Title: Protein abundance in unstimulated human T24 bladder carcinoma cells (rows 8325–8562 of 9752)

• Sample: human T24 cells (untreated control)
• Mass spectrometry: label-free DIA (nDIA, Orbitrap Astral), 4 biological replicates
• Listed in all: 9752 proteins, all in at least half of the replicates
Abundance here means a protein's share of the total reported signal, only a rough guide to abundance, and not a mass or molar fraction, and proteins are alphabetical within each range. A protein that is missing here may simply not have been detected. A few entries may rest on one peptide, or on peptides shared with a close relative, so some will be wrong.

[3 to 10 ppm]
4-aminobutyrate aminotransferase, mitochondrial (ABAT); ATP-binding cassette sub-family C member 10 (ABCC10); Arf-GAP with coiled-coil, ANK repeat and PH domain-containing protein 3 (ACAP3); Peroxisomal succinyl-coenzyme A thioesterase (ACOT4); Adhesion G protein-coupled receptor L2 (ADGRL2); Akirin-2 (AKIRIN2); 5-aminolevulinate synthase, non-specific, mitochondrial (ALAS1); tRNA (carboxymethyluridine(34)-5-O)-methyltransferase ALKBH8 (ALKBH8); Protein AMN1 homolog (AMN1); Mineralization regulator ANKH (ANKH); Adenine nucleotide translocase lysine N-methyltransferase (ANTKMT); DNA dC->dU-editing enzyme APOBEC-3D (APOBEC3D); Apolipoprotein L1 (APOL1); Amyloid protein-binding protein 2 (APPBP2); Apoptosis-resistant E3 ubiquitin protein ligase 1 (AREL1); Rho GTPase-activating protein 42 (ARHGAP42).
Rho guanine nucleotide exchange factor 39 (ARHGEF39); Armadillo repeat-containing X-linked protein 5 (ARMCX5); Ankyrin repeat and SOCS box protein 8 (ASB8); Cyclic AMP-dependent transcription factor ATF-6 alpha (ATF6); Cysteine protease ATG4A (ATG4A); Atlastin-1 (ATL1); 5-azacytidine-induced protein 2 (AZI2); UDP-GalNAc:beta-1,3-N-acetylgalactosaminyltransferase 1 (B3GALNT1); Bromodomain adjacent to zinc finger domain protein 2B (BAZ2B); BCL-6 corepressor (BCOR); Biogenesis of lysosome-related organelles complex 1 subunit 6 (BLOC1S6); Basic helix-loop-helix ARNT-like protein 1 (BMAL1); Bone morphogenetic protein receptor type-1A (BMPR1A); Zinc finger protein basonuclin-1 (BNC1); Butyrophilin subfamily 3 member A3 (BTN3A3); Complement C1q tumor necrosis factor-related protein 3 (C1QTNF3).
C2 domain-containing protein 2 (C2CD2); Voltage-dependent L-type calcium channel subunit beta-2 (CACNB2); Coiled-coil domain-containing protein 102A (CCDC102A); Coiled-coil domain-containing protein 126 (CCDC126); Coiled-coil domain-containing protein 14 (CCDC14); Centrosomal protein CCDC61 (CCDC61); Coiled-coil domain-containing protein 82 (CCDC82); Cyclin-A1 (CCNA1); Cadherin-6 (CDH6); Cyclin-dependent kinase 18 (CDK18); Centromere protein W (CENPW); Centrosomal protein of 104 kDa (CEP104); Centrosomal protein of 83 kDa (CEP83); CASP8 and FADD-like apoptosis regulator (CFLAR); CBY1-interacting BAR domain-containing protein 1 (CIBAR1); H(+)/Cl(-) exchange transporter 4 (CLCN4).
Protein cornichon homolog 3 (CNIH3); Metal transporter CNNM2 (CNNM2); Cochlin (COCH); Collagen alpha-1(II) chain (COL2A1); Cytochrome c oxidase assembly protein COX18, mitochondrial (COX18); Ceruloplasmin (CP); Complement receptor type 1 (CR1); Carboxy-terminal domain RNA polymerase II polypeptide A small phosphatase 2 (CTDSP2); Cathepsin F (CTSF); Lysosomal membrane ascorbate-dependent ferrireductase CYB561A3 (CYB561A3); Cytoglobin (CYGB); GATOR1 complex protein DEPDC5 (DEPDC5); Diacylglycerol kinase theta (DGKQ); GTP-binding protein Di-Ras1 (DIRAS1); Protein downstream neighbor of Son (DONSON); Protein DOP1A (DOP1A).
DNA damage-regulated autophagy modulator protein 2 (DRAM2); Cytoplasmic dynein 2 light intermediate chain 1 (DYNC2LI1); Transcription factor E2F3 (E2F3); EEF1A lysine methyltransferase 4 (EEF1AKMT4); ETS domain-containing protein Elk-3 (ELK3); RNA polymerase II elongation factor ELL2 (ELL2); Ectonucleotide pyrophosphatase/phosphodiesterase family member 1 (ENPP1); Ectonucleoside triphosphate diphosphohydrolase 4 (ENTPD4); Ephrin type-A receptor 4 (EPHA4); Ethanolamine kinase 2 (ETNK2); ETS translocation variant 3 (ETV3); Protein eva-1 homolog B (EVA1B); Proteinase-activated receptor 1 (F2R); Protein FAM118A (FAM118A); Membrane protein FAM174A (FAM174A); Protein FAM200C (FAM200C).
Pseudokinase FAM20A (FAM20A); Protein FAM241B (FAM241B); Fanconi anemia group F protein (FANCF); F-box only protein 46 (FBXO46); Fibroblast growth factor receptor substrate 2 (FRS2); Polypeptide N-acetylgalactosaminyltransferase 11 (GALNT11); Polypeptide N-acetylgalactosaminyltransferase 3 (GALNT3); Gametogenetin-binding protein 2 (GGNBP2); Glycoprotein integral membrane protein 1 (GINM1); G-protein-signaling modulator 2 (GPSM2); Very-long-chain (3R)-3-hydroxyacyl-CoA dehydratase 1 (HACD1); HMG box-containing protein 1 (HBP1); Highly divergent homeobox (HDX); MTRF1L release factor glutamine methyltransferase (HEMK1); Homocysteine-responsive endoplasmic reticulum-resident ubiquitin-like domain member 2 protein (HERPUD2); Insulin-like growth factor-binding protein 3 (IGFBP3).
Katanin-interacting protein (KATNIP); Kelch repeat and BTB domain-containing protein 6 (KBTBD6); BTB/POZ domain-containing protein KCTD11 (KCTD11); BTB/POZ domain-containing protein KCTD2 (KCTD2); UPF0606 protein KIAA1549 (KIAA1549); Kelch domain-containing protein 7A (KLHDC7A); Kelch-like protein 41 (KLHL41); Histone-lysine N-methyltransferase KMT5B (KMT5B); Leptin receptor overlapping transcript-like 1 (LEPROTL1); Protein-lysine 6-oxidase (LOX); Lysyl oxidase homolog 1 (LOXL1); Leucine-rich repeat-containing protein 28 (LRRC28); Leucine-rich repeat-containing protein 45 (LRRC45); U7 snRNA-associated Sm-like protein LSm11 (LSM11); Mastermind-like protein 1 (MAML1); MAP kinase-activated protein kinase 5 (MAPKAPK5).
Microtubule-associated protein tau (MAPT); MAP/microtubule affinity-regulating kinase 4 (MARK4); Metallo-beta-lactamase domain-containing protein 1 (MBLAC1); Multiple epidermal growth factor-like domains protein 9 (MEGF9); Methionine aminopeptidase 1D, mitochondrial (METAP1D); Tectonic-like complex member MKS1 (MKS1); Vacuolar fusion protein MON1 homolog A (MON1A); MRN complex-interacting protein (MRNIP); Homeobox protein MSX-2 (MSX2); Myogenesis-regulating glycosidase (MYORG); NEDD4-binding protein 2 (N4BP2); Nck-associated protein 1-like (NCKAP1L); NEDD4 family-interacting protein 1 (NDFIP1); Nectin-1 (NECTIN1); Nuclear factor interleukin-3-regulated protein (NFIL3); Uncharacterized protein NKAPD1 (NKAPD1).
Neuronal pentraxin receptor (NPTXR); Uridine diphosphate glucose pyrophosphatase NUDT14 (NUDT14); Peroxisomal coenzyme A diphosphatase NUDT7 (NUDT7); 2-oxoglutarate and iron-dependent oxygenase domain-containing protein 2 (OGFOD2); Oxidoreductase-like domain-containing protein 1 (OXLD1); Peroxisomal N(1)-acetyl-spermine/spermidine oxidase (PAOX); cGMP-dependent 3',5'-cyclic phosphodiesterase (PDE2A); Peroxisome biogenesis factor 2 (PEX2); PiggyBac transposable element-derived protein 3 (PGBD3); Phosphatidylinositol N-acetylglucosaminyltransferase subunit A (PIGA); Phosphatidylinositol N-acetylglucosaminyltransferase subunit H (PIGH); Phosphatidylinositol N-acetylglucosaminyltransferase subunit Q (PIGQ); Phosphatidylinositol 3-kinase regulatory subunit gamma (PIK3R3); Pleckstrin homology domain-containing family A member 7 (PLEKHA7); Pleckstrin homology domain-containing family J member 1 (PLEKHJ1); Pleckstrin homology domain-containing family N member 1 (PLEKHN1).
DNA polymerase theta (POLQ); DNA-directed RNA polymerase III subunit RPC8 (POLR3H); Peroxisome proliferator-activated receptor delta (PPARD); DNA-directed primase/polymerase protein (PRIMPOL); tRNA pseudouridine synthase-like 1 (PUSL1); R3H domain-containing protein 4 (R3HDM4); Ras-related protein Rab-40B (RAB40B); Calcipressin-3 (RCAN3); Transcription factor RelB (RELB); E3 ubiquitin-protein ligase RLIM (RLIM); 2-5A-dependent ribonuclease (RNASEL); RING finger protein 141 (RNF141); E3 ubiquitin-protein ligase RNF146 (RNF146); E3 ubiquitin-protein ligase RNF26 (RNF26); E3 ubiquitin-protein ligase RNF34 (RNF34); Ribonuclease P protein subunit p21 (RPP21).
RUN domain-containing protein 1 (RUNDC1); SCAN domain-containing protein 1 (SCAND1); Polycomb protein SCMH1 (SCMH1); Semaphorin-6D (SEMA6D); Scm-like with four MBT domains protein 2 (SFMBT2); SH2B adapter protein 3 (SH2B3); SH3 domain-binding protein 5 (SH3BP5); Protein Shroom1 (SHROOM1); NAD-dependent protein deacetylase sirtuin-7 (SIRT7); Spindle and kinetochore-associated protein 2 (SKA2); MFS-type transporter SLC18B1 (SLC18B1); Solute carrier family 25 member 35 (SLC25A35); Solute carrier family 26 member 6 (SLC26A6); SLC2A4 regulator (SLC2A4RG); Solute carrier family 2, facilitated glucose transporter member 6 (SLC2A6); Solute carrier family 2, facilitated glucose transporter member 8 (SLC2A8).
Solute carrier family 35 member G2 (SLC35G2); Zinc transporter ZIP13 (SLC39A13); Small integral membrane protein 14 (SMIM14); snRNA-activating protein complex subunit 5 (SNAPC5); Sorting nexin-13 (SNX13); Transcription factor SOX-13 (SOX13); Polyprenal reductase (SRD5A3); Type 2 lactosamine alpha-2,3-sialyltransferase (ST3GAL6); Alpha-N-acetyl-neuraminyl-2,3-beta-galactosyl-1,3-N-acetyl-galactosaminide alpha-2,6-sialyltransferase (ST6GALNAC4); Store-operated calcium entry regulator STIMATE (STIMATE); Stomatin-like protein 1 (STOML1); Sulfotransferase 1A1 (SULT1A1); Small ubiquitin-related modifier 3 (SUMO3); Transcription initiation factor TFIID subunit 13 (TAF13); TATA box-binding protein-associated factor RNA polymerase I subunit A (TAF1A); TBC1 domain family member 25 (TBC1D25).
Tubulin epsilon and delta complex protein 2 (TEDC2); Dual specificity testis-specific protein kinase 2 (TESK2); Thrombospondin-4 (THBS4); Transmembrane protein 62 (TMEM62); Tumor necrosis factor alpha-induced protein 8-like protein 1 (TNFAIP8L1); Poly [ADP-ribose] polymerase tankyrase-1 (TNKS); Mitochondrial import receptor subunit TOM40B (TOMM40L); TOX high mobility group box family member 2 (TOX2); Protein-tyrosine sulfotransferase 1 (TPST1); TNF receptor-associated factor 5 (TRAF5); Translocating chain-associated membrane protein 2 (TRAM2); Tribbles homolog 3 (TRIB3); Testis-specific Y-encoded-like protein 2 (TSPYL2); E3 ubiquitin-protein ligase TTC3 (TTC3); Tetratricopeptide repeat protein 31 (TTC31); Tetratricopeptide repeat protein 7A (TTC7A).
Tubulin alpha-3E chain (TUBA3E); Thioredoxin-like protein 4B (TXNL4B); UBX domain-containing protein 2A (UBXN2A); 2-hydroxyacylsphingosine 1-beta-galactosyltransferase (UGT8); Ubiquitin carboxyl-terminal hydrolase 42 (USP42); Very low-density lipoprotein receptor (VLDLR); Actin-binding protein WASF3 (WASF3); Protein Wnt-5a (WNT5A); Protein Wnt-5b (WNT5B); Protein WWC3 (WWC3); Protein YAE1 homolog (YAE1); Zinc finger BED domain-containing protein 6 (ZBED6); Zinc finger and BTB domain-containing protein 17 (ZBTB17); Zinc finger and BTB domain-containing protein 20 (ZBTB20); Zinc finger and BTB domain-containing protein 9 (ZBTB9); Probable ribonuclease ZC3H12C (ZC3H12C).
Zinc finger CCCH domain-containing protein 3 (ZC3H3); Zinc finger E-box-binding homeobox 2 (ZEB2); Zinc finger protein 1 homolog (ZFP1); Zinc finger protein 90 homolog (ZFP90); Zinc finger protein 131 (ZNF131); Zinc finger protein 268 (ZNF268); Zinc finger protein 330 (ZNF330); Zinc finger protein 358 (ZNF358); Zinc finger protein 526 (ZNF526); Zinc finger protein 581 (ZNF581); Zinc finger protein 611 (ZNF611); Zinc finger protein 654 (ZNF654); Zinc finger protein 823 (ZNF823); Zinc finger and SCAN domain-containing protein 29 (ZSCAN29).